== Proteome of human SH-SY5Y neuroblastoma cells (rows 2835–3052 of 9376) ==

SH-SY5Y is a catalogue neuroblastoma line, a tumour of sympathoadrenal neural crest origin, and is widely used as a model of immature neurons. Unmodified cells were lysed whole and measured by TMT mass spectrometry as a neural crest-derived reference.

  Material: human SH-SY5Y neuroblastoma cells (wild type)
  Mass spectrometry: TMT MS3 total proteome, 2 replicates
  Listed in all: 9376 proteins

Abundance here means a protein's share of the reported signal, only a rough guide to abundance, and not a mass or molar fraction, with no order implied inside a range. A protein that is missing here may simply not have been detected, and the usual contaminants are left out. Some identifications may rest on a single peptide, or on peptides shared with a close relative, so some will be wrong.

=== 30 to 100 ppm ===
Alpha- and gamma-adaptin-binding protein p34 (AAGAB); Protein AAR2 homolog (AAR2); Protein AATF (AATF); Medium-chain acyl-CoA ligase ACSF2, mitochondrial (ACSF2); Actin-related protein 10 (ACTR10); Acylphosphatase-1 (ACYP1); Disintegrin and metalloproteinase domain-containing protein 10 (ADAM10); Adenylate kinase 4, mitochondrial (AK4); Aldehyde dehydrogenase X, mitochondrial (ALDH1B1); Anaphase-promoting complex subunit 7 (ANAPC7); Ankyrin repeat and LEM domain-containing protein 2 (ANKLE2); Serine/threonine-protein phosphatase 6 regulatory ankyrin repeat subunit B (ANKRD44); Ankyrin repeat and SAM domain-containing protein 1A (ANKS1A); Anoctamin-6 (ANO6); AP-3 complex subunit sigma-1 (AP3S1); ADP-ribosylation factor GTPase-activating protein 2 (ARFGAP2).
Rho guanine nucleotide exchange factor 11 (ARHGEF11); Armadillo repeat-containing protein 6 (ARMC6); Damage-control phosphatase ARMT1 (ARMT1); Activating transcription factor 7-interacting protein 1 (ATF7IP); V-type proton ATPase subunit d 1 (ATP6V0D1); Copper-transporting ATPase 1 (ATP7A); Bromodomain-containing protein 7 (BRD7); E3 ubiquitin-protein ligase CBL (CBL); Cyclin-H (CCNH); Copper chaperone for superoxide dismutase (CCS); Vacuolar fusion protein CCZ1 homolog B (CCZ1B); CD2-associated protein (CD2AP); Cyclin-dependent kinase 12 (CDK12); Cerebellar degeneration-related protein 2-like (CDR2L); Protein CDV3 homolog (CDV3); Cilia- and flagella-associated protein 298 (CFAP298).
Mitochondrial intermembrane space import and assembly protein 40 (CHCHD4); Charged multivesicular body protein 5 (CHMP5); Protein CLEC16A (CLEC16A); CCR4-NOT transcription complex subunit 11 (CNOT11); Conserved oligomeric Golgi complex subunit 1 (COG1); Conserved oligomeric Golgi complex subunit 2 (COG2); Coilin (COIL); COMM domain-containing protein 3 (COMMD3); COP9 signalosome complex subunit 5 (COPS5); Ubiquinone biosynthesis protein COQ9, mitochondrial (COQ9); Cytochrome c oxidase subunit 6C (COX6C); Tyrosine-protein kinase CSK (CSK); Spliceosome-associated protein CWC27 homolog (CWC27); NADH-cytochrome b5 reductase 1 (CYB5R1); DCN1-like protein 1 (DCUN1D1); Dehydrogenase/reductase SDR family member 4 (DHRS4).
Probable ATP-dependent RNA helicase DHX40 (DHX40); Dynein axonemal assembly factor 10 (DNAAF10); DnaJ homolog subfamily C member 10 (DNAJC10); DnaJ homolog subfamily C member 2 (DNAJC2); Dual specificity protein phosphatase 3 (DUSP3); Dynein light chain roadblock-type 1 (DYNLRB1); Dual specificity tyrosine-phosphorylation-regulated kinase 1A (DYRK1A); EF-hand domain-containing protein D2 (EFHD2); EH domain-containing protein 3 (EHD3); Etoposide-induced protein 2.4 homolog (EI24); Translation initiation factor eIF2B subunit gamma (EIF2B3); Eukaryotic translation initiation factor 4E transporter (EIF4ENIF1); Elongator complex protein 3 (ELP3); General transcription and DNA repair factor IIH helicase/translocase subunit XPB (ERCC3); 40-kDa huntingtin-associated protein (F8A1); Protein FAM76B (FAM76B).
FERM, ARHGEF and pleckstrin domain-containing protein 1 (FARP1); Ferritin heavy chain (FTH1); Gamma-aminobutyric acid receptor-associated protein-like 1 (GABARAPL1); ADP-ribosylation factor-binding protein GGA1 (GGA1); Beta-galactosidase (GLB1); Glutamine synthetase (GLUL); Guanine nucleotide-binding protein G(i) subunit alpha-3 (GNAI3); N-acetylglucosamine-6-sulfatase (GNS); G patch domain-containing protein 8 (GPATCH8); Beta-adrenergic receptor kinase 1 (GRK2); Progranulin (GRN); Eukaryotic peptide chain release factor GTP-binding subunit ERF3B (GSPT2); Glutathione S-transferase Mu 2 (GSTM2); Very-long-chain (3R)-3-hydroxyacyl-CoA dehydratase 3 (HACD3); HEAT repeat-containing protein 6 (HEATR6); Probable E3 ubiquitin-protein ligase HERC4 (HERC4).
3-hydroxyisobutyrate dehydrogenase, mitochondrial (HIBADH); Protein Hikeshi (HIKESHI); High mobility group protein 20A (HMG20A); Hydroxymethylglutaryl-CoA lyase, mitochondrial (HMGCL); Immunoglobulin-binding protein 1 (IGBP1); Insulin-like growth factor-binding protein 2 (IGFBP2); Immunoglobulin superfamily member 3 (IGSF3); Inhibitor of growth protein 1 (ING1); KH domain-containing, RNA-binding, signal transduction-associated protein 3 (KHDRBS3); Kinase D-interacting substrate of 220 kDa (KIDINS220); Small kinetochore-associated protein (KNSTRN); Importin subunit alpha-5 (KPNA1); Importin subunit alpha-7 (KPNA6); Laminin subunit gamma-1 (LAMC1); La-related protein 4 (LARP4); Leucine--tRNA ligase, mitochondrial (LARS2).
Phosphatidate phosphatase LPIN1 (LPIN1); Alpha-2-macroglobulin receptor-associated protein (LRPAP1); E3 ubiquitin-protein ligase LRSAM1 (LRSAM1); Protein LTV1 homolog (LTV1); Microtubule-associated protein 1 light chain 3 beta (MAP1LC3B); Ensconsin (MAP7); MAP kinase-activated protein kinase 2 (MAPKAPK2); MAP/microtubule affinity-regulating kinase 3 (MARK3); Protein MEMO1 (MEMO1); Protein ENL (MLLT1); Large ribosomal subunit protein mL43 (MRPL43); Protein misato homolog 1 (MSTO1); NEDD4-binding protein 1 (N4BP1); N-alpha-acetyltransferase 35, NatC auxiliary subunit (NAA35); Alpha-soluble NSF attachment protein (NAPA); Nuclear receptor corepressor 2 (NCOR2).
Nucleoporin NDC1 (NDC1); NADH dehydrogenase [ubiquinone] 1 beta subcomplex subunit 10 (NDUFB10); NADH dehydrogenase [ubiquinone] iron-sulfur protein 4, mitochondrial (NDUFS4); NHS-like protein 2 (NHSL2); Nucleolar protein 8 (NOL8); 28S rRNA (cytosine-C(5))-methyltransferase (NSUN5); Nucleotide triphosphate diphosphatase NUDT15 (NUDT15); Bis(5'-nucleosyl)-tetraphosphatase [asymmetrical] (NUDT2); Nucleoporin Nup43 (NUP43); Nuclear valosin-containing protein-like (NVL); Origin recognition complex subunit 4 (ORC4); Proton-activated chloride channel (PACC1); Palladin (PALLD); 4'-phosphopantetheine phosphatase (PANK4); Pericentriolar material 1 protein (PCM1); 2',5'-phosphodiesterase 12 (PDE12).
Protein pelota homolog (PELO); GPI inositol-deacylase (PGAP1); Glycerol-3-phosphate phosphatase (PGP); PHD finger protein 20-like protein 1 (PHF20L1); Plexin-A1 (PLXNA1); Calcium-independent phospholipase A2-gamma (PNPLA8); Protein O-glucosyltransferase 3 (POGLUT3); DNA-directed RNA polymerase II subunit RPB4 (POLR2D); DNA-directed RNA polymerases I, II, and III subunit RPABC5 (POLR2L); DNA-directed RNA polymerase, mitochondrial (POLRMT); Suppressor of SWI4 1 homolog (PPAN); Inositol hexakisphosphate and diphosphoinositol-pentakisphosphate kinase 2 (PPIP5K2); Serine/threonine-protein phosphatase 2A 55 kDa regulatory subunit B beta isoform (PPP2R2B); Serine/threonine-protein phosphatase 4 regulatory subunit 3A (PPP4R3A); PSME3-interacting protein (PSME3IP1); Glutamine and serine-rich protein 1 (QSER1).
Ras-related protein Rab-13 (RAB13); Ras-related protein Rab-15 (RAB15); Ras-related protein Rab-4B (RAB4B); Ras-related protein Rab-5A (RAB5A); Rab5 GDP/GTP exchange factor (RABGEF1); Rac GTPase-activating protein 1 (RACGAP1); Retinoblastoma-binding protein 5 (RBBP5); Probable RNA-binding protein 19 (RBM19); RNA-binding protein 42 (RBM42); Rabenosyn-5 (RBSN); Receptor expression-enhancing protein 5 (REEP5); Mitochondrial Rho GTPase 1 (RHOT1); Required for meiotic nuclear division protein 1 homolog (RMND1); mRNA-capping enzyme (RNGTT); Tyrosine-protein kinase transmembrane receptor ROR2 (ROR2); Ribonuclease P protein subunit p40 (RPP40).
Small ribosomal subunit protein uS19 (RPS15); RUN domain-containing protein 3A (RUNDC3A); RUS family member 1 (RUSF1); Sarcosine dehydrogenase, mitochondrial (SARDH); Secretory carrier-associated membrane protein 3 (SCAMP3); Lysosome membrane protein 2 (SCARB2); Sentrin-specific protease 3 (SENP3); Serpin B6 (SERPINB6); Signal-induced proliferation-associated 1-like protein 1 (SIPA1L1); Monocarboxylate transporter 1 (SLC16A1); Mitochondrial ornithine transporter 1 (SLC25A15); Mitochondrial carnitine/acylcarnitine carrier protein (SLC25A20); Vacuolar-sorting protein SNF8 (SNF8); Smad nuclear-interacting protein 1 (SNIP1); U4/U6.U5 small nuclear ribonucleoprotein 27 kDa protein (SNRNP27); Sorting nexin-17 (SNX17).
Sorting nexin-27 (SNX27); Transcription factor SOX-11 (SOX11); Spindlin-1 (SPIN1); 28S rRNA (uridine-N(3))-methyltransferase (SPOUT1); Signal recognition particle 19 kDa protein (SRP19); Serine/arginine-rich splicing factor 2 (SRSF2); Cohesin subunit SA-1 (STAG1); Syntaxin-17 (STX17); SURP and G-patch domain-containing protein 1 (SUGP1); Serine/threonine-protein kinase TAO1 (TAOK1); TBC1 domain family member 13 (TBC1D13); TBC1 domain family member 23 (TBC1D23); TBC1 domain family member 4 (TBC1D4); TBC1 domain family member 9B (TBC1D9B); Tudor and KH domain-containing protein (TDRKH); Telomeric repeat-binding factor 2 (TERF2).
Homeobox protein TGIF2LX (TGIF2LX); Protein THEM6 (THEM6); Transmembrane emp24 domain-containing protein 4 (TMED4); Transmembrane protein 214 (TMEM214); Transmembrane protein 43 (TMEM43); TRAF2 and NCK-interacting protein kinase (TNIK); Elongation factor Ts, mitochondrial (TSFM); Tetratricopeptide repeat protein 27 (TTC27); Tetratricopeptide repeat protein 4 (TTC4); Terminal uridylyltransferase 4 (TUT4); Ubiquitin-associated protein 2 (UBAP2); Protein unc-13 homolog B (UNC13B); Unhealthy ribosome biogenesis protein 2 homolog (URB2); Uroporphyrinogen decarboxylase (UROD); Upstream stimulatory factor 2 (USF2); Guanine nucleotide exchange factor VAV2 (VAV2).
Vitamin K epoxide reductase complex subunit 1-like protein 1 (VKORC1L1); Vacuolar protein sorting-associated protein 16 homolog (VPS16); Vacuolar protein sorting-associated protein 37B (VPS37B); Vacuolar protein sorting-associated protein 8 homolog (VPS8); WW domain-containing adapter protein with coiled-coil (WAC); WASH complex subunit 4 (WASHC4); tRNA (34-2'-O)-methyltransferase regulator WDR6 (WDR6); 3'-5' RNA helicase YTHDC2 (YTHDC2); Zinc finger C3HC-type protein 1 (ZC3HC1); Zinc finger MYND domain-containing protein 11 (ZMYND11).